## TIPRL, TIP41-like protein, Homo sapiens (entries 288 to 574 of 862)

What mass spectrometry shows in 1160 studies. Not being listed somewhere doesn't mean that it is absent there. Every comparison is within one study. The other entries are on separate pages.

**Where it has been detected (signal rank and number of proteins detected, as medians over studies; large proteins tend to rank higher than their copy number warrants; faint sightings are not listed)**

JSQ-3 cells [no. 1300 of 3300 (1 study)]
pancreatic stellate cells [no. 1400 of 4200 (1 study)]
HCCLM3 cells [no. 1700 of 5800 (1 study)]
MDA-MB-231 cells [no. 1500 of 4600 (34 studies, middle half 1300 to 1900)]
HPAC cells [no. 1500 of 4300 (2 studies, 1300 to 1600)]
GSC456 glioblastoma stem cells [no. 1900 of 7000 (1 study)]
pancreatic β-like cell spheroids [no. 1100 of 2400 (1 study)]
U251 cells [no. 1700 of 5400 (3 studies, 1700 to 2000)]
NALM-6 cells [no. 2000 of 8100 (1 study)]
THP-1 cells (Homo sapiens with Mycobacterium marinum) [no. 1200 of 3100 (1 study)]
KM12L4a cells [no. 1700 of 5600 (1 study)]
retinal pigment epithelium [no. 1900 of 7100 (1 study)]
skeletal muscle [no. 1200 of 2900 (8 studies, middle half 1100 to 1900)]
SK-HEP-1 cells [no. 1400 of 3600 (1 study)]
cytotrophoblast progenitor cells [no. 1200 of 2900 (1 study)]
HEL cells [no. 1700 of 5500 (1 study)]
anterior lens capsule [no. 1700 of 5500 (1 study)]
brain microvascular endothelial cells [no. 1600 of 4900 (5 studies, 1400 to 1700)]
LS180 cells [no. 2400 of 11000 (1 study)]
blastocyst [no. 1700 of 5800 (1 study)]
myotubes [no. 1600 of 4800 (1 study)]
brain [no. 1600 of 4700 (5 studies, 930 to 2000)]
SNU-C5 cells [no. 2100 of 8000 (1 study)]
HUVEC-CS cells [no. 1800 of 5900 (1 study)]
substantia nigra [no. 1700 of 5000 (2 studies, 1100 to 2200)]
PeTa cells [no. 1400 of 3700 (1 study)]
umbilical cord blood [no. 1100 of 2200 (1 study)]
hematopoietic stem cells [no. 1400 of 3500 (1 study)]
HPB-ALL cells [no. 1300 of 3200 (1 study)]
HFF-1 cells [no. 1600 of 4700 (4 studies, 1300 to 2300)]
endothelial cells [no. 1500 of 4300 (1 study)]
TT cells [no. 2100 of 8100 (1 study)]
PSN1 cells [no. 2200 of 8900 (1 study)]
HLE-B3 cells [no. 1600 of 4600 (1 study)]
H226 cells [no. 1300 of 3100 (1 study)]
IMR-32 cells [no. 1300 of 3200 (1 study)]
vertebra [no. 1800 of 5700 (1 study)]
LNCaP AI cells [no. 1900 of 6700 (1 study)]
keratinocytes [no. 1500 of 4100 (6 studies, 1100 to 2200)]
placenta barrier model [no. 2000 of 7000 (1 study)]
iPSC-derived retinal pigment epithelium [no. 2100 of 7600 (1 study)]
blood platelets [no. 1400 of 3700 (2 studies, 1100 to 1800)]
HPAF-II cells [no. 1500 of 3800 (2 studies, 1100 to 1800)]
Huh7 cells [no. 2000 of 7300 (10 studies, middle half 1900 to 2400)]
KARPAS-45 cells [no. 1400 of 3400 (1 study)]
reticulocytes [no. 820 of 1200 (1 study)]
bone marrow mesenchymal stem cells [no. 1600 of 4400 (2 studies, 950 to 2200)]
sperm [no. 1700 of 5000 (5 studies, 1400 to 2400)]
MRC-5 cells [no. 1600 of 4700 (2 studies, 1300 to 2000)]
K029A cells [no. 1900 of 6600 (1 study)]
platelets [no. 1400 of 3500 (5 studies, 970 to 1600)]
LN-229 cells [no. 1300 of 2900 (1 study)]
MKL-1 cells (Homo sapiens with Merkel cell polyomavirus) [no. 1500 of 3900 (1 study)]
HBEC3-KT cells [no. 1600 of 4600 (1 study)]
ovarian clear cell carcinoma cells [no. 1900 of 6100 (1 study)]
aortic smooth muscle cells [no. 1700 of 5300 (1 study)]
RPE1 cells [no. 1600 of 4600 (3 studies, 1100 to 1800)]
SK-N-SH cells (Homo sapiens with West Nile virus) [no. 1400 of 3200 (1 study)]
head and neck squamous cell carcinoma tumor [no. 2300 of 9200 (1 study)]
endothelial colony forming cells [no. 2200 of 8300 (1 study)]
LM2 cells [no. 2100 of 7400 (1 study)]
luminal progenitor cells [no. 1900 of 5800 (1 study)]
CD4+CCR6+ T cells [no. 1700 of 5000 (1 study)]
middle temporal gyrus [no. 1400 of 3200 (1 study)]
skull [no. 1600 of 4200 (2 studies, 1200 to 2000)]
pleura [no. 1800 of 5500 (1 study)]
sensorimotor cortex [no. 1400 of 3200 (1 study)]
MOLT-16 cells [no. 1400 of 3400 (1 study)]
pericytes [no. 2000 of 6500 (1 study)]
patient-derived glioblastoma cells [no. 1600 of 4100 (1 study)]
CCRF-CEM cells [no. 1500 of 3600 (1 study)]
SK-OV-3 cells [no. 1600 of 4400 (4 studies, 1400 to 2000)]
B cells [no. 1300 of 2900 (3 studies, 420 to 4000)]
ALL-SIL cells [no. 1400 of 3300 (1 study)]
activated CD4+ T cells [no. 1500 of 3400 (1 study)]
glioblastoma cells [no. 2000 of 6400 (5 studies, 1200 to 2700)]
NIH:OVCAR-3 cells [no. 1700 of 4900 (1 study)]
MOLT-4 cells [no. 1900 of 5600 (2 studies, 1100 to 2600)]
pericytes (Homo sapiens with Severe acute respiratory syndrome coronavirus 2) [no. 2000 of 6500 (1 study)]
low-density neutrophils [no. 1400 of 3200 (1 study)]
ventricular zone [no. 1300 of 2600 (1 study)]
PEER cells [no. 1500 of 3400 (1 study)]
Calu-3 cells [no. 2200 of 7400 (2 studies, 1300 to 3000)]
myoblasts (Homo sapiens with Zika virus) [no. 1400 of 3300 (1 study)]
dentate gyrus [no. 1800 of 4900 (1 study)]
dermal microvascular endothelial cells [no. 2100 of 6700 (2 studies, 1700 to 2400)]
PANC-1 and stellate cell co-culture [no. 1200 of 2200 (1 study)]
MDA-MB-231-LM2 cells [no. 1900 of 5600 (1 study)]
AsPC-1 cells [no. 1600 of 4000 (3 studies, 1200 to 1700)]
P12-ICHIKAWA cells [no. 1500 of 3300 (1 study)]
skin fibroblasts [no. 1600 of 4100 (9 studies, middle half 1600 to 1900)]
NCI-H929 cells [no. 2300 of 8500 (1 study)]
colon organoids [no. 2200 of 7500 (1 study)]
SK-N-SH cells [no. 1500 of 3300 (1 study)]
gingival crevicular fluid (Homo sapiens with microbial community) [no. 1300 of 2500 (1 study)]
LM3 cells [no. 1900 of 5300 (1 study)]
Caco-2 cells (Homo sapiens with Severe acute respiratory syndrome coronavirus 2) [no. 1800 of 5100 (4 studies, 1300 to 2400)]
HCT116 cells [no. 1900 of 5700 (28 studies, middle half 1800 to 2100)]
dorsolateral prefrontal cortex [no. 1400 of 2800 (1 study)]
imBMEP-A cells [no. 1500 of 3500 (1 study)]
neuroepithelial stem cells [no. 1500 of 3200 (1 study)]
OVCAR-8 cells [no. 2000 of 6300 (2 studies, 1700 to 2400)]
BT-474 cells [no. 2000 of 5800 (4 studies, 1000 to 2100)]
SK-BR-3 cells [no. 1900 of 5600 (3 studies, 1600 to 2200)]
pancreatic stroma [no. 1900 of 5300 (1 study)]
hESC-derived organoids [no. 2200 of 7200 (1 study)]
cardiac fibroblasts [no. 1500 of 3200 (2 studies, 1300 to 1600)]
epithelial cells [no. 1400 of 2900 (1 study)]
TEX cells [no. 2100 of 6800 (1 study)]
white matter [no. 1900 of 5200 (2 studies, 1100 to 2600)]
N/TERT keratinocytes [no. 1800 of 4700 (1 study)]
OE19 cells [no. 1500 of 3200 (1 study)]
left atrium [no. 1900 of 5300 (1 study)]
brainstem organoids [no. 1400 of 3000 (1 study)]
myoblasts [no. 1500 of 3400 (1 study)]
SUM159PT cells [no. 1900 of 5600 (5 studies, 1700 to 2700)]
COR-L24 cells [no. 2400 of 8500 (1 study)]
olfactory mucosa [no. 1500 of 3300 (1 study)]
stratum corneum [no. 1600 of 3500 (1 study)]
NLF cells [no. 1600 of 3600 (1 study)]
SK-N-SH cells (Homo sapiens with Japanese encephalitis virus) [no. 1500 of 3200 (1 study)]
cultured adipocytes [no. 2000 of 6000 (1 study)]
2102Ep cells [no. 1500 of 3200 (1 study)]
451Lu cells [no. 1600 of 4000 (1 study)]
testis [no. 2000 of 5700 (1 study)]
pericytes (Homo sapiens with Human immunodeficiency virus 1 with Severe acute respiratory syndrome coronavirus 2) [no. 2100 of 6500 (1 study)]
differentiated neurons [no. 1500 of 3200 (1 study)]
C-28/I2 cells [no. 1600 of 3800 (1 study)]
MRC-5 cells (Homo sapiens with Simian adenovirus Y25 with Severe acute respiratory syndrome coronavirus 2) [no. 2000 of 5900 (1 study)]
coronary artery smooth muscle cells [no. 1600 of 3600 (2 studies, 1300 to 1800)]
olfactory bulb [no. 1500 of 3000 (2 studies, 1200 to 1700)]
OVSAHO cells [no. 1900 of 5000 (1 study)]
stem cell-derived islets [no. 1800 of 4700 (1 study)]
craniopharyngioma [no. 1900 of 5300 (1 study)]
A549 cells (Homo sapiens with Human adenovirus C serotype 5) [no. 2000 of 5600 (1 study)]
colon cancer cells [no. 2100 of 6100 (1 study)]
enteroids [no. 2100 of 6300 (1 study)]
LNCaP-abl cells [no. 1200 of 1900 (1 study)]
osteoblasts [no. 2300 of 7100 (1 study)]
SK-N-SH cells (Homo sapiens with Severe acute respiratory syndrome coronavirus 2) [no. 1800 of 4600 (1 study)]
skin tumor [no. 2200 of 6500 (1 study)]
frontal lobe [no. 1500 of 3000 (1 study)]
BT40 cells [no. 1800 of 4600 (1 study)]
EA.hy926 cells [no. 2400 of 7900 (2 studies, 1600 to 3200)]
cartilage chondrocytes [no. 1500 of 3100 (1 study)]
tumor [no. 2100 of 6200 (1 study)]
HSB-2 cells [no. 1600 of 3300 (1 study)]
CFPAC-1 cells [no. 1300 of 2200 (2 studies, 1200 to 1300)]
brown adipocytes [no. 1500 of 3100 (1 study)]
lung tumor [no. 2000 of 5700 (4 studies, 1900 to 2200)]
KURAMOCHI cells [no. 1900 of 5100 (1 study)]
MOLM-13 cells [no. 1900 of 4800 (4 studies, 1200 to 2300)]
left ventricle [no. 1900 of 5000 (5 studies, 1200 to 3000)]
H1688 cells [no. 1300 of 2200 (1 study)]
WI-38 cells [no. 1400 of 2500 (1 study)]
melanoma [no. 2300 of 7300 (3 studies, 690 to 2700)]
pelvis bone marrow [no. 2000 of 5500 (1 study)]
colon goblet cells [no. 2300 of 6800 (1 study)]
OVCAR-3 cells [no. 2600 of 8700 (2 studies, 1900 to 3200)]
RCC4 cells [no. 2200 of 6300 (1 study)]
skin mast cells [no. 1500 of 2900 (1 study)]
QH cells [no. 1600 of 3500 (1 study)]
ovarian tumor [no. 2400 of 7300 (3 studies, 2100 to 2400)]
peripheral blood mononuclear cells [no. 2200 of 6100 (4 studies, 1500 to 3000)]
A549 cells (Homo sapiens with Severe acute respiratory syndrome coronavirus 2) [no. 1800 of 4100 (4 studies, 1400 to 2400)]
skull bone marrow [no. 1800 of 4300 (1 study)]
SiHa cells (Homo sapiens with Human papillomavirus type 16) [no. 1700 of 3900 (1 study)]
ES-2 cells [no. 1900 of 4800 (1 study)]
foreskin fibroblasts [no. 1500 of 3000 (3 studies, 1200 to 2100)]
naive T cells [no. 2000 of 5400 (1 study)]
bone marrow mesenchymal stromal cells [no. 1900 of 4800 (2 studies, 1300 to 2600)]
iPSC-derived cardioids [no. 1900 of 4600 (1 study)]
urothelial tumor cells [no. 1700 of 3700 (1 study)]
BeWo b30 cells [no. 1800 of 4000 (1 study)]
Hep3B2.1-7 cells [no. 2300 of 6600 (1 study)]
OCI cells [no. 1500 of 2900 (1 study)]
HPDE cells [no. 1400 of 2500 (1 study)]
OV231 cells [no. 2400 of 7200 (1 study)]
Hs 766T cells [no. 1400 of 2400 (2 studies, 1300 to 1500)]
renal proximal tubular epithelial cells (Homo sapiens with BK polyomavirus) [no. 2400 of 7500 (1 study)]
bone marrow reticulocytes [no. 1200 of 1700 (1 study)]
IGROV1 cells [no. 2000 of 5200 (1 study)]
hippocampus [no. 1800 of 4100 (4 studies, 1200 to 2300)]
MCF-7 cells [no. 2000 of 5000 (23 studies, middle half 1600 to 2400)]
liver sinusoidal endothelial cells [no. 2300 of 6800 (1 study)]
colon mucosa [no. 1700 of 3700 (4 studies, 1600 to 2600)]
A549 cells (Homo sapiens with Simian adenovirus Y25 with Severe acute respiratory syndrome coronavirus 2) [no. 2300 of 6400 (1 study)]
peripheral blood leukemia cells [no. 2100 of 5600 (3 studies, 1900 to 2700)]
iPSC-derived midbrain progenitor cells [no. 2300 of 6700 (1 study)]
femoral artery [no. 1700 of 3600 (1 study)]
fibroblasts (Homo sapiens with human cytomegalovirus) [no. 2300 of 6600 (1 study)]
monocyte-derived macrophages [no. 2100 of 5700 (6 studies, 1700 to 3000)]
pancreatic cancer cells [no. 2200 of 6300 (3 studies, 760 to 2500)]
primary hepatocytes [no. 2100 of 5400 (2 studies, 2000 to 2200)]
renal proximal tubular epithelial cells [no. 2500 of 7500 (1 study)]
BE(2)-C cells [no. 2100 of 5400 (2 studies, 1900 to 2300)]
A-498 cells [no. 2100 of 5300 (2 studies, 1900 to 2300)]
peripheral blood leukocytes [no. 1800 of 4100 (1 study)]
thoracic aorta [no. 2400 of 6800 (1 study)]
HMC3 cells [no. 2600 of 8100 (2 studies, 1800 to 3300)]
skeletal muscle fibers [no. 1300 of 2000 (3 studies, 960 to 1500)]
PL45 cells [no. 1400 of 2500 (1 study)]
bone marrow plasma cells [no. 2000 of 4900 (2 studies, 1900 to 2200)]
ECRF24 cells [no. 1700 of 3300 (1 study)]
adrenal gland [no. 2400 of 6900 (2 studies, 2200 to 2500)]
temporal lobe [no. 1800 of 3800 (1 study)]
heart [no. 1900 of 4200 (3 studies, 1800 to 2900)]
urothelial tumoroids [no. 1800 of 3800 (1 study)]
HFFF-TERT fibroblasts [no. 2400 of 6900 (2 studies, 2100 to 2700)]
lung [no. 2000 of 4700 (7 studies, 1100 to 2100)]
T24 cells [no. 1900 of 4400 (4 studies, 720 to 2300)]
JeKo-1 cells [no. 2100 of 5500 (1 study)]
SEM cells [no. 2600 of 8100 (1 study)]
tumor interstitial fluid [no. 1400 of 2200 (1 study)]
cortical neurons [no. 1300 of 2200 (1 study)]
right ventricle myocardium [no. 1500 of 2600 (1 study)]
induced regulatory T cells [no. 1700 of 3500 (1 study)]
breast [no. 2400 of 6600 (2 studies, 1500 to 3200)]
RKO cells [no. 2200 of 5600 (8 studies, middle half 1800 to 2400)]
breast tumor [no. 2000 of 4500 (4 studies, 1600 to 2800)]
GP2d cells [no. 2300 of 6200 (1 study)]
AC16 cells (Homo sapiens with Severe acute respiratory syndrome coronavirus 2) [no. 1900 of 4400 (1 study)]
2-cell embryo [no. 2300 of 6100 (1 study)]
osteosarcoma cells [no. 2500 of 7100 (1 study)]
Capan-2 cells [no. 1400 of 2400 (3 studies, 1100 to 1500)]
vertebra bone marrow [no. 2200 of 5400 (1 study)]
SUIT-2 cells [no. 1400 of 2300 (2 studies, 1300 to 1500)]
epidermis of skin equivalent [no. 1800 of 3700 (1 study)]
iPSC-derived podocytes [no. 1700 of 3400 (1 study)]
Expi293F cells [no. 1700 of 3400 (1 study)]
UPMM3 cells [no. 1700 of 3200 (1 study)]
HFFF-TERT fibroblasts (Homo sapiens with Vaccinia virus) [no. 2500 of 6900 (2 studies, 2300 to 2700)]
HT-29 cells [no. 2600 of 7500 (5 studies, 2300 to 3700)]
DLD-1 cells [no. 1900 of 4200 (8 studies, middle half 1700 to 2200)]
neutrophils [no. 1600 of 3100 (4 studies, 1100 to 1700)]
NCI-H1568 cells [no. 2500 of 7200 (1 study)]
tumor pericytes [no. 2200 of 5600 (1 study)]
induced pluripotent stem cells [no. 2600 of 7700 (14 studies, middle half 2400 to 2800)]
neural stem cell spheroids [no. 1500 of 2600 (1 study)]
urinary bladder [no. 2000 of 4600 (1 study)]
Huh-7 Lunet cells [no. 1600 of 2700 (1 study)]
left ventricle myocardium [no. 1500 of 2700 (1 study)]
intrahepatic cholangiocarcinoma cell lines [no. 1500 of 2700 (1 study)]
liver spheroids [no. 2300 of 5900 (1 study)]
UPMD2 cells [no. 1700 of 3200 (1 study)]
CD34+ hematopoietic stem/progenitor cells [no. 2500 of 7000 (1 study)]
Caki-1 cells [no. 1700 of 3400 (1 study)]
HGEK-16 gingival keratinocytes (Homo sapiens with Aggregatibacter actinomycetemcomitans) [no. 1700 of 3300 (1 study)]
Huh7 cells (Homo sapiens with Severe acute respiratory syndrome coronavirus 2) [no. 2300 of 5900 (2 studies, 1900 to 2700)]
UPMM2 cells [no. 1600 of 3000 (1 study)]
exocrine pancreas parenchyma [no. 2300 of 5900 (1 study)]
WPMY-1 cells [no. 1700 of 3100 (1 study)]
mature monocyte-derived dendritic cells (Homo sapiens with human herpesvirus 2) [no. 1900 of 3800 (1 study)]
monocyte-derived mature dendritic cells (Homo sapiens with Human alphaherpesvirus 2) [no. 1900 of 3900 (1 study)]
colorectal tumor [no. 2200 of 5100 (4 studies, 1700 to 2400)]
Patu-T cells [no. 1600 of 2800 (1 study)]
BJ fibroblasts [no. 1500 of 2500 (1 study)]
prostate cancer cells [no. 2800 of 8400 (2 studies, 1700 to 3900)]
giant cell tumor of bone cells [no. 2600 of 7000 (1 study)]
MDA-MB-415 cells [no. 1900 of 4000 (1 study)]
amnion [no. 1400 of 2100 (1 study)]
ovarian carcinoma [no. 2000 of 4400 (1 study)]
colon [no. 2100 of 4600 (4 studies, 1300 to 2600)]
LS174T cells [no. 2100 of 4700 (2 studies, 2000 to 2200)]
embryonic stem cells [no. 2800 of 8100 (4 studies, 2100 to 3600)]
right atrium [no. 2200 of 5200 (2 studies, 2200 to 2300)]
metastatic pancreatic ductal adenocarcinoma tumor [no. 2600 of 7000 (1 study)]
infrarenal aorta [no. 1500 of 2300 (1 study)]
liver metastasis [no. 2600 of 7000 (1 study)]
lentoid bodies [no. 2900 of 8700 (1 study)]
memory T cells [no. 2300 of 5500 (1 study)]
HGEK-16 gingival keratinocytes (Homo sapiens with Aggregatibacter aphrophilus with Aggregatibacter actinomycetemcomitans) [no. 1800 of 3300 (1 study)]
intestinal organoid monolayers (Homo sapiens with microbial community) [no. 2500 of 6300 (1 study)]
HFFF2 cells (Homo sapiens with Human betaherpesvirus 5) [no. 2600 of 6800 (1 study)]
perirhinal cortex [no. 2200 of 4900 (1 study)]
THP-1 macrophages (Homo sapiens with Vaccinia virus) [no. 2700 of 7200 (1 study)]
entorhinal cortex [no. 2200 of 4800 (1 study)]
pancreatic tumor [no. 2800 of 8200 (2 studies, 1900 to 3800)]
CA1 region of hippocampus [no. 2300 of 5300 (1 study)]
hepatocyte spheroids [no. 1800 of 3400 (2 studies, 1800 to 1900)]
CD3+ T cells [no. 1700 of 3100 (1 study)]
A549-hACE2 cells (Homo sapiens with Severe acute respiratory syndrome coronavirus 2) [no. 2600 of 6700 (1 study)]
Burkitt lymphoma tumor [no. 2200 of 4900 (1 study)]
epidermis [no. 1600 of 2600 (1 study)]
bone marrow leukemic blasts [no. 1500 of 2200 (1 study)]
LUHMES cells [no. 2200 of 4700 (2 studies, 1400 to 2900)]
SW1463 cells [no. 2900 of 8600 (1 study)]